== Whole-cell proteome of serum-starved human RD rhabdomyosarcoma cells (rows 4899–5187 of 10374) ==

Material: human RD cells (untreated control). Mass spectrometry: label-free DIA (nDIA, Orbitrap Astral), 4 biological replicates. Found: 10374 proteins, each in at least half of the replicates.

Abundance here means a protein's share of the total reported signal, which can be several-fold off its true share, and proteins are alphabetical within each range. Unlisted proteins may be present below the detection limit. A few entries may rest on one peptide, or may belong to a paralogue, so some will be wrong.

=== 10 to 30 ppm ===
AAGAB [Q6PD74]; ABCB6 [Q9NP58]; ABCC4 [O15439]; ABCC5 [O15440]; ABL2 [P42684]; ABLIM1 [O14639]; ACTR5 [Q9H9F9]; ADNP2 [Q6IQ32]; AGAP1 [Q9UPQ3]; AHDC1 [Q5TGY3]; ANAPC10 [Q9UM13]; ANTXR1 [Q9H6X2]; ANTXR2 [P58335]; APLP2 [Q06481]; ARFGEF3 [Q5TH69]; ARHGEF12 [Q9NZN5]; ARK2N [Q96B23]; ARL6IP6 [Q8N6S5]; ATP11C [Q8NB49]; ATPAF2 [Q8N5M1]; AURKC [Q9UQB9].
B3GALT6 [Q96L58]; BAD [Q92934]; BAG1 [Q99933]; BCHE [P06276]; BCL9 [O00512]; BDH1 [Q02338]; BGN [P21810]; BRD8 [Q9H0E9]; C1orf198 [Q9H425]; C1orf50 [Q9BV19]; CAMK1D [Q8IU85]; CAMSAP1 [Q5T5Y3]; CANT1 [Q8WVQ1]; CARNMT1 [Q8N4J0]; CCNA2 [P20248]; CCNH [P51946]; CDH4 [P55283]; CENPB [P07199]; CEP290 [O15078]; CETN2 [P41208]; CHCHD1 [Q96BP2].
CHEK2 [O96017]; CHURC1 [Q8WUH1]; CIC [Q96RK0]; CKAP2L [Q8IYA6]; CMPK2 [Q5EBM0]; CMTM3 [Q96MX0]; CMTM6 [Q9NX76]; CNNM4 [Q6P4Q7]; COG8 [Q96MW5]; COL25A1 [Q9BXS0]; COL4A2 [P08572]; COL6A3 [P12111]; COQ6 [Q9Y2Z9]; CRLF3 [Q8IUI8]; CST3 [P01034]; CUEDC2 [Q9H467]; CYBC1 [Q9BQA9]; DAB2IP [Q5VWQ8]; DAP [P51397]; DCUN1D4 [Q92564]; DENND2B [P78524].
DLG3 [Q92796]; DMAC2L [Q99766]; DMD [P11532]; DNA2 [P51530]; DOLPP1 [Q86YN1]; DPAGT1 [Q9H3H5]; DPYSL4 [O14531]; DSCC1 [Q9BVC3]; DVL1 [O14640]; ECM1 [Q16610]; EFR3A [Q14156]; EGLN1 [Q9GZT9]; ELAVL4 [P26378]; EML1 [O00423]; ENOSF1 [Q7L5Y1]; EPN3 [Q9H201]; EPS8L2 [Q9H6S3]; ERCC4 [Q92889]; ERVK3-1 [B3KNS4]; FADS1 [O60427]; FAM120C [Q9NX05].
FAM168B [A1KXE4]; FAM83H [Q6ZRV2]; FBLIM1 [Q8WUP2]; FBRSL1 [Q9HCM7]; FBXO3 [Q9UK99]; FCSK [Q8N0W3]; FILIP1L [Q4L180]; FMNL3 [Q8IVF7]; FPGS [Q05932]; FPGT [O14772]; FTL [P02792]; FUCA1 [P04066]; GPATCH8 [Q9UKJ3]; GPNMB [Q14956]; GPRIN1 [Q7Z2K8]; GSTCD [Q8NEC7]; GTF2H1 [P32780]; HAUS4 [Q9H6D7]; HAUS5 [O94927]; HEATR5B [Q9P2D3]; HEATR6 [Q6AI08].
HECW2 [Q9P2P5]; HIP1 [O00291]; HIRIP3 [Q9BW71]; HLCS [P50747]; HSP90AB4P [Q58FF6]; IFRD1 [O00458]; IGSF8 [Q969P0]; IKBKG [Q9Y6K9]; INPP1 [P49441]; INPP5K [Q9BT40]; INTS6 [Q9UL03]; IPO13 [O94829]; IQGAP3 [Q86VI3]; JSRP1 [Q96MG2]; KAT8 [Q9H7Z6]; KIAA1191 [Q96A73]; KIF13A [Q9H1H9]; KIF3A [Q9Y496]; KIFAP3 [Q92845]; KIRREL1 [Q96J84]; KLHDC8A [Q8IYD2].
KLHL41 [O60662]; LAMA2 [P24043]; LAMC3 [Q9Y6N6]; LAPTM4B [Q86VI4]; LENG1 [Q96BZ8]; LENG8 [Q96PV6]; LGMN [Q99538]; LIN54 [Q6MZP7]; LIX1L [Q8IVB5]; LOXL4 [Q96JB6]; LRRC20 [Q8TCA0]; LRRC8D [Q7L1W4]; MADD [Q8WXG6]; MAP3K4 [Q9Y6R4]; MAPKAPK3 [Q16644]; MB21D2 [Q8IYB1]; MCM3AP [O60318]; MCUB [Q9NWR8]; MED28 [Q9H204]; MED4 [Q9NPJ6]; MEF2D [Q14814].
MEIS2 [O14770]; MFSD10 [Q14728]; MIA2 [Q96PC5]; MLYCD [O95822]; MT-CYB [P00156]; MT-ND3 [P03897]; MTCL2 [O94964]; MTMR1 [Q13613]; MTMR9 [Q96QG7]; MYH1 [P12882]; MYO1F [O00160]; MZT1 [Q08AG7]; MZT2A [Q6P582]; NADSYN1 [Q6IA69]; NBEAL1 [Q6ZS30]; NCBP3 [Q53F19]; NCOA6 [Q14686]; NDE1 [Q9NXR1]; NDUFV3 [P56181]; NRDE2 [Q9H7Z3]; NUDT10 [Q8NFP7].
NVL [O15381]; OSBPL1A [Q9BXW6]; PARG [Q86W56]; PARS2 [Q7L3T8]; PBX2 [P40425]; PCDHB4 [Q9Y5E5]; PCDHGB3 [Q9Y5G1]; PCF11 [O94913]; PDK1 [Q15118]; PDZD11 [Q5EBL8]; PEX1 [O43933]; PGAP1 [Q75T13]; PHACTR4 [Q8IZ21]; PHC2 [Q8IXK0]; PHKA2 [P46019]; PIEZO2 [Q9H5I5]; PIGBOS1 [A0A0B4J2F0]; PIP4K2A [P48426]; PITX3 [O75364]; PLIN2 [Q99541]; PLTP [P55058].
PNISR [Q8TF01]; PNMA8A [Q86V59]; POLG2 [Q9UHN1]; PPP2CB [P62714]; PRKCB [P05771]; PRPF39 [Q86UA1]; PRRX1 [P54821]; PTCD1 [O75127]; PTGS1 [P23219]; PTPN9 [P43378]; PTPRA [P18433]; PTPRF [P10586]; PTPRS [Q13332]; PURG [Q9UJV8]; RAB29 [O14966]; RABGAP1L [Q5R372]; RAD18 [Q9NS91]; RBM24 [Q9BX46]; RBMS2 [Q15434]; RILPL1 [Q5EBL4]; RMDN2 [Q96LZ7].
RMND5A [Q9H871]; RPP14 [O95059]; RPS6KB2 [Q9UBS0]; RPUSD2 [Q8IZ73]; RPUSD4 [Q96CM3]; RRP36 [Q96EU6]; RSRC1 [Q96IZ7]; RTF2 [Q9BY42]; RUNX1 [Q01196]; SAMD9L [Q8IVG5]; SBF1 [O95248]; SCD5 [Q86SK9]; SDHD [O14521]; SETDB1 [Q15047]; SFXN4 [Q6P4A7]; SIX4 [Q9UIU6]; SLC20A2 [Q08357]; SLC33A1 [O00400]; SLC7A6 [Q92536]; SLIT1 [O75093]; SLU7 [O95391].
SNX18 [Q96RF0]; SP110 [Q9HB58]; SPATA20 [Q8TB22]; SPEN [Q96T58]; SPRY1 [O43609]; SRCAP [Q6ZRS2]; STAMBPL1 [Q96FJ0]; STEEP1 [Q9H5V9]; STX10 [O60499]; STX8 [Q9UNK0]; SYF2 [O95926]; SYNGR1 [O43759]; SYS1 [Q8N2H4]; TAF6 [P49848]; TAOK3 [Q9H2K8]; TBC1D23 [Q9NUY8]; TBC1D4 [O60343]; TBCEL [Q5QJ74]; TDP1 [Q9NUW8]; TJAP1 [Q5JTD0]; TMEM132A [Q24JP5].
TMEM87B [Q96K49]; TNRC18 [O15417]; TNS1 [Q9HBL0]; TRAF6 [Q9Y4K3]; TRAPPC8 [Q9Y2L5]; TRIM72 [Q6ZMU5]; TRUB2 [O95900]; TTC39C [Q8N584]; TTC5 [Q8N0Z6]; TUSC2 [O75896]; TXNIP [Q9H3M7]; UBR3 [Q6ZT12]; UGGT2 [Q9NYU1]; URGCP [Q8TCY9]; USF1 [P22415]; UTP23 [Q9BRU9]; VEZF1 [Q14119]; VPS13D [Q5THJ4]; VPS72 [Q15906]; VRK2 [Q86Y07]; WDFY3 [Q8IZQ1].
WDR17 [Q8IZU2]; WDR35 [Q9P2L0]; WDR45 [Q9Y484]; WDR47 [O94967]; WDR81 [Q562E7]; WFS1 [O76024]; WRNIP1 [Q96S55]; ZBTB10 [Q96DT7]; ZCCHC17 [Q9NP64]; ZER1 [Q7Z7L7]; ZMYM2 [Q9UBW7]; ZNF217 [O75362]; ZNF384 [Q8TF68]; ZNF668 [Q96K58]; ZNHIT2 [Q9UHR6]; ZWINT [O95229].